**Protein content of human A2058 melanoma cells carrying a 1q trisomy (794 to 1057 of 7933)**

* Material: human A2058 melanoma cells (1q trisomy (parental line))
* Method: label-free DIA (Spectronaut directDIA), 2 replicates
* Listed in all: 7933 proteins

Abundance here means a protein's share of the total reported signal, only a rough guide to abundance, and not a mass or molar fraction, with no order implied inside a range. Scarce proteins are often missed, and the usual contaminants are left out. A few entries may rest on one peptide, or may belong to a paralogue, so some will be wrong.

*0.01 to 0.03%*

| Gene name | Name |
| --- | --- |
| AARS1 | Alanine--tRNA ligase, cytoplasmic |
| ABCE1 | ATP-binding cassette sub-family E member 1 |
| ACADVL | Very long-chain specific acyl-CoA dehydrogenase, mitochondrial |
| ACTR1A | Alpha-centractin |
| ADH5 | Alcohol dehydrogenase class-3 |
| AHCYL1 | S-adenosylhomocysteine hydrolase-like protein 1 |
| AHNAK | Neuroblast differentiation-associated protein AHNAK |
| AIMP2 | Aminoacyl tRNA synthase complex-interacting multifunctional protein 2 |
| AK1 | Adenylate kinase isoenzyme 1 |
| ALDH7A1 | Alpha-aminoadipic semialdehyde dehydrogenase |
| ANXA1 | Annexin A1 |
| AP2A1 | AP-2 complex subunit alpha-1 |
| AP2M1 | AP-2 complex subunit mu |
| APEH | Acylamino-acid-releasing enzyme |
| APMAP | Adipocyte plasma membrane-associated protein |
| APRT | Adenine phosphoribosyltransferase |
| ARFGAP2 | ADP-ribosylation factor GTPase-activating protein 2 |
| ARHGEF1 | Rho guanine nucleotide exchange factor 1 |
| ARPC5L | Actin-related protein 2/3 complex subunit 5-like protein |
| ASAP1 | Arf-GAP with SH3 domain, ANK repeat and PH domain-containing protein 1 |
| ATP1B1 | Sodium/potassium-transporting ATPase subunit beta-1 |
| ATP5PF | ATP synthase peripheral stalk subunit F6, mitochondrial |
| ATP6V1E1 | V-type proton ATPase subunit E 1 |
| ATP6V1G1 | V-type proton ATPase subunit G 1 |
| ATP6V1H | V-type proton ATPase subunit H |
| ATXN10 | Ataxin-10 |
| ATXN2L | Ataxin-2-like protein |
| BAG6 | Large proline-rich protein BAG6 |
| BLMH | Bleomycin hydrolase |
| BPNT1 | 3'(2'),5'-bisphosphate nucleotidase 1 |
| BZW1 | eIF5-mimic protein 2 |
| CAPN1 | Calpain-1 catalytic subunit |
| CARS1 | Cysteine--tRNA ligase, cytoplasmic |
| CAST | Calpastatin |
| CAT | Catalase |
| CCAR2 | Cell cycle and apoptosis regulator protein 2 |
| CDK1 | Cyclin-dependent kinase 1 |
| CETN3 | Centrin-3 |
| CFL2 | Cofilin-2 |
| CHMP4B | Charged multivesicular body protein 4b |
| CHORDC1 | Cysteine and histidine-rich domain-containing protein 1 |
| CIAO1 | Probable cytosolic iron-sulfur protein assembly protein CIAO1 |
| CLASP1 | CLIP-associating protein 1 |
| CLIC4 | Chloride intracellular channel protein 4 |
| CNBP | CCHC-type zinc finger nucleic acid binding protein |
| COL4A4 | Collagen alpha-4(IV) chain |
| CORO1C | Coronin-1C |
| CPNE1 | Copine-1 |
| CPOX | Oxygen-dependent coproporphyrinogen-III oxidase, mitochondrial |
| CRIP1 | Cysteine-rich protein 1 |
| CSDE1 | Cold shock domain-containing protein E1 |
| CSTF2 | Cleavage stimulation factor subunit 2 |
| CTBP1 | C-terminal-binding protein 1 |
| CTSB | Cathepsin B |
| CTSC | Dipeptidyl peptidase 1 |
| CYB5R3 | NADH-cytochrome b5 reductase 3 |
| CYP2S1 | Cytochrome P450 2S1 |
| DAZAP1 | DAZ-associated protein 1 |
| DBI | Acyl-CoA-binding protein |
| DDB1 | DNA damage-binding protein 1 |
| DDX1 | ATP-dependent RNA helicase DDX1 |
| DDX17 | Probable ATP-dependent RNA helicase DDX17 |
| DDX27 | Probable ATP-dependent RNA helicase DDX27 |
| DDX42 | ATP-dependent RNA helicase DDX42 |
| DDX6 | Probable ATP-dependent RNA helicase DDX6 |
| DECR1 | 2,4-dienoyl-CoA reductase [(3E)-enoyl-CoA-producing], mitochondrial |
| DEK | Protein DEK |
| DNM1L | Dynamin-1-like protein |
| DTYMK | Thymidylate kinase |
| DYNLL1 | Dynein light chain 1, cytoplasmic |
| DYNLRB1 | Dynein light chain roadblock-type 1 |
| EFCAB5 | EF-hand calcium-binding domain-containing protein 5 |
| EFHD2 | EF-hand domain-containing protein D2 |
| EGFR | Epidermal growth factor receptor |
| EIF2A | Eukaryotic translation initiation factor 2A |
| EIF2S2 | Eukaryotic translation initiation factor 2 subunit 2 |
| EIF3F | Eukaryotic translation initiation factor 3 subunit F |
| EIF3G | Eukaryotic translation initiation factor 3 subunit G |
| EIF3I | Eukaryotic translation initiation factor 3 subunit I |
| EIF3J | Eukaryotic translation initiation factor 3 subunit J |
| EIF3L | Eukaryotic translation initiation factor 3 subunit L |
| EMG1 | Ribosomal RNA small subunit methyltransferase NEP1 |
| EPHX1 | Epoxide hydrolase 1 |
| ERO1A | ERO1-like protein alpha |
| ESYT1 | Extended synaptotagmin-1 |
| FAM162A | Protein FAM162A |
| FARSA | Phenylalanine--tRNA ligase alpha subunit |
| FDPS | Farnesyl pyrophosphate synthase |
| FKBP2 | Peptidyl-prolyl cis-trans isomerase FKBP2 |
| FKBP4 | Peptidyl-prolyl cis-trans isomerase FKBP4 |
| GALK1 | Galactokinase |
| GET3 | ATPase GET3 |
| GIGYF2 | GRB10-interacting GYF protein 2 |
| GIT2 | ARF GTPase-activating protein GIT2 |
| GLS | Glutaminase kidney isoform, mitochondrial |
| GLUD1 | Glutamate dehydrogenase 1, mitochondrial |
| GNAI2 | Guanine nucleotide-binding protein G(i) subunit alpha-2 |
| GNAI3 | Guanine nucleotide-binding protein G(i) subunit alpha-3 |
| GNL1 | Guanine nucleotide-binding protein-like 1 |
| GNPDA1 | Glucosamine-6-phosphate deaminase 1 |
| GPS1 | COP9 signalosome complex subunit 1 |
| HADH | Hydroxyacyl-coenzyme A dehydrogenase, mitochondrial |
| HDGF | Hepatoma-derived growth factor |
| HDGFL2 | Hepatoma-derived growth factor-related protein 2 |
| HMGN2/HMGN3 | Non-histone chromosomal protein HMG-17 |
| HNRNPAB | Heterogeneous nuclear ribonucleoprotein A/B |
| HNRNPH3 | Heterogeneous nuclear ribonucleoprotein H3 |
| HNRNPLL | Heterogeneous nuclear ribonucleoprotein L-like |
| HPRT1 | Hypoxanthine-guanine phosphoribosyltransferase |
| HSD17B10 | 3-hydroxyacyl-CoA dehydrogenase type-2 |
| HSD17B4 | Peroxisomal multifunctional enzyme type 2 |
| HSPA4L | Heat shock 70 kDa protein 4L |
| ITGA6 | Integrin alpha-6 |
| ITGB1 | Integrin beta-1 |
| JPT1 | Jupiter microtubule associated homolog 1 |
| KPNA3 | Importin subunit alpha-4 |
| LAP3 | Cytosol aminopeptidase |
| LONP1 | Lon protease homolog, mitochondrial |
| LRPAP1 | Alpha-2-macroglobulin receptor-associated protein |
| LSM8 | U6 snRNA-associated Sm-like protein LSm8 |
| LSS | Lanosterol synthase |
| LTA4H | Leukotriene A-4 hydrolase |
| LUC7L2 | Putative RNA-binding protein Luc7-like 2 |
| MAD2L1 | Mitotic spindle assembly checkpoint protein MAD2A |
| MANF | Mesencephalic astrocyte-derived neurotrophic factor |
| MAPRE1 | Microtubule-associated protein RP/EB family member 1 |
| MARCKS | Myristoylated alanine-rich C-kinase substrate |
| MARCKSL1 | MARCKS-related protein |
| MAT2B | Methionine adenosyltransferase 2 subunit beta |
| MCM6 | DNA replication licensing factor MCM6 |
| MCTS1 | Malignant T-cell-amplified sequence 1 |
| MESD | LRP chaperone MESD |
| MGST1 | Microsomal glutathione S-transferase 1 |
| MOGS | Mannosyl-oligosaccharide glucosidase |
| MPDU1 | Mannose-P-dolichol utilization defect 1 protein |
| MRPS34 | Small ribosomal subunit protein mS34 |
| MT-ATP6 | ATP synthase F(0) complex subunit a |
| MT-ATP8 | ATP synthase F(0) complex subunit 8 |
| MTDH | Protein LYRIC |
| MTPN | Myotrophin |
| MYDGF | Myeloid-derived growth factor |
| MYL9 | Myosin regulatory light polypeptide 9 |
| NDUFB10 | NADH dehydrogenase [ubiquinone] 1 beta subcomplex subunit 10 |
| NDUFS3 | NADH dehydrogenase [ubiquinone] iron-sulfur protein 3, mitochondrial |
| NEDD4L | E3 ubiquitin-protein ligase NEDD4-like |
| NHERF1 | Na(+)/H(+) exchange regulatory cofactor NHE-RF1 |
| NIPBL | Nipped-B-like protein |
| NMT1 | Glycylpeptide N-tetradecanoyltransferase 1 |
| NOP2 | 28S rRNA (cytosine(4447)-C(5))-methyltransferase |
| NSF | Vesicle-fusing ATPase |
| NUDT5 | ADP-sugar pyrophosphatase |
| NUTF2 | Nuclear transport factor 2 |
| OGDH | 2-oxoglutarate dehydrogenase complex component E1 |
| OSM | Oncostatin-M |
| OTUB1 | Ubiquitin thioesterase OTUB1 |
| OXSR1 | Serine/threonine-protein kinase OSR1 |
| P3H1 | Prolyl 3-hydroxylase 1 |
| PABPN1 | Polyadenylate-binding protein 2 |
| PAIP1 | Polyadenylate-binding protein-interacting protein 1 |
| PBK | Lymphokine-activated killer T-cell-originated protein kinase |
| PCNP | PEST proteolytic signal-containing nuclear protein |
| PFKM | ATP-dependent 6-phosphofructokinase, muscle type |
| PLOD1 | Procollagen-lysine,2-oxoglutarate 5-dioxygenase 1 |
| PMPCA | Mitochondrial-processing peptidase subunit alpha |
| POLR2K | DNA-directed RNA polymerases I, II, and III subunit RPABC4 |
| PON2 | Serum paraoxonase/arylesterase 2 |
| POP1 | Ribonucleases P/MRP protein subunit POP1 |
| PPME1 | Protein phosphatase methylesterase 1 |
| PPP1CB | Serine/threonine-protein phosphatase PP1-beta catalytic subunit |
| PPP3CA | Protein phosphatase 3 catalytic subunit alpha |
| PQBP1 | Polyglutamine-binding protein 1 |
| PRDX4 | Peroxiredoxin-4 |
| PRMT5 | Protein arginine N-methyltransferase 5 |
| PRRC2C | Protein PRRC2C |
| PSMA3 | Proteasome subunit alpha type-3 |
| PSMB3 | Proteasome subunit beta type-3 |
| PSMC3 | 26S proteasome regulatory subunit 6A |
| PSMC5 | 26S proteasome regulatory subunit 8 |
| PSMD1 | 26S proteasome non-ATPase regulatory subunit 1 |
| PSMD2 | 26S proteasome non-ATPase regulatory subunit 2 |
| PSME2 | Proteasome activator complex subunit 2 |
| PSPC1 | Paraspeckle component 1 |
| PTMS | Parathymosin |
| PTPA | Serine/threonine-protein phosphatase 2A activator |
| PYGM | Glycogen phosphorylase, muscle form |
| RAB6B | Ras-related protein Rab-6B |
| RANGAP1 | Ran GTPase-activating protein 1 |
| RAP1GDS1 | Rap1 GTPase-GDP dissociation stimulator 1 |
| RBM10 | RNA-binding protein 10 |
| RBM4B | RNA-binding protein 4B |
| RBM8A | RNA-binding protein 8A |
| RCN1 | Reticulocalbin-1 |
| RRP12 | RRP12-like protein |
| RRS1 | Ribosome biogenesis regulatory protein homolog |
| RSU1 | Ras suppressor protein 1 |
| RTRAF | RNA transcription, translation and transport factor protein |
| S100A13 | Protein S100-A13 |
| SBDS | Ribosome maturation protein SBDS |
| SDHA | Succinate dehydrogenase [ubiquinone] flavoprotein subunit, mitochondrial |
| SEC11A | Signal peptidase complex catalytic subunit SEC11A |
| SEC24C | Protein transport protein Sec24C |
| SEC31A | Protein transport protein Sec31A |
| SEC61A1 | Protein transport protein Sec61 subunit alpha isoform 1 |
| SEC61B | Protein transport protein Sec61 subunit beta |
| SF1 | Splicing factor 1 |
| SF3A1 | Splicing factor 3A subunit 1 |
| SF3B6 | Splicing factor 3B subunit 6 |
| SGTA | Small glutamine-rich tetratricopeptide repeat-containing protein alpha |
| SH3BGRL3 | SH3 domain-binding glutamic acid-rich-like protein 3 |
| SH3GL1 | Endophilin-A2 |
| SLC35B2 | Adenosine 3'-phospho 5'-phosphosulfate transporter 1 |
| SNRPA | U1 small nuclear ribonucleoprotein A |
| SNRPA1 | U2 small nuclear ribonucleoprotein A' |
| SNRPE | Small nuclear ribonucleoprotein E |
| SPIN1 | Spindlin-1 |
| SPTBN1 | Spectrin beta chain, non-erythrocytic 1 |
| SRCAP | Helicase SRCAP |
| SRI | Sorcin |
| SRRT | Serrate RNA effector molecule homolog |
| SSB | Lupus La protein |
| STT3A | Dolichyl-diphosphooligosaccharide--protein glycosyltransferase subunit STT3A |
| SUCLG1 | Succinate--CoA ligase [ADP/GDP-forming] subunit alpha, mitochondrial |
| SUGT1 | Protein SGT1 homolog |
| SYPL1 | Synaptophysin-like protein 1 |
| TAGLN3 | Transgelin-3 |
| TCERG1 | Transcription elongation regulator 1 |
| TEX10 | Testis-expressed protein 10 |
| TFAM | Transcription factor A, mitochondrial |
| THOP1 | Thimet oligopeptidase |
| TIA1 | Cytotoxic granule associated RNA binding protein TIA1 |
| TIMELESS | Protein timeless homolog |
| TIMM50 | Mitochondrial import inner membrane translocase subunit TIM50 |
| TMED10 | Transmembrane emp24 domain-containing protein 10 |
| TMSB10 | Thymosin beta-10 |
| TNC | Tenascin |
| TNPO1 | Transportin-1 |
| TOMM20 | Mitochondrial import receptor subunit TOM20 homolog |
| TOMM40 | Mitochondrial import receptor subunit TOM40 homolog |
| TOP1 | DNA topoisomerase 1 |
| TOP2A | DNA topoisomerase 2-alpha |
| TOR1AIP1 | Torsin-1A-interacting protein 1 |
| TPM3 | Tropomyosin alpha-3 chain |
| TPP2 | Tripeptidyl-peptidase 2 |
| TRMT112 | Multifunctional methyltransferase subunit TRM112-like protein |
| TTLL12 | Tubulin--tyrosine ligase-like protein 12 |
| TUBB4A | Tubulin beta-4A chain |
| TWF2 | Twinfilin-2 |
| U2SURP | U2 snRNP-associated SURP motif-containing protein |
| UBQLN1 | Ubiquilin-1 |
| UBXN1 | UBX domain-containing protein 1 |
| UCHL5 | Ubiquitin carboxyl-terminal hydrolase isozyme L5 |
| UGGT1 | UDP-glucose:glycoprotein glucosyltransferase 1 |
| UPF1 | Regulator of nonsense transcripts 1 |
| UQCRQ | Cytochrome b-c1 complex subunit 8 |
| UTRN | Utrophin |
| VAPA | Vesicle-associated membrane protein-associated protein A |
| VDAC3 | Non-selective voltage-gated ion channel VDAC3 |
| VPS26A | Vacuolar protein sorting-associated protein 26A |
| WDR77 | Methylosome protein WDR77 |
| XRN1 | 5'-3' exoribonuclease 1 |
| XRN2 | 5'-3' exoribonuclease 2 |
| YWHAG | 14-3-3 protein gamma |
| ZC3HAV1 | Zinc finger CCCH-type antiviral protein 1 |
| ZYX | Zyxin |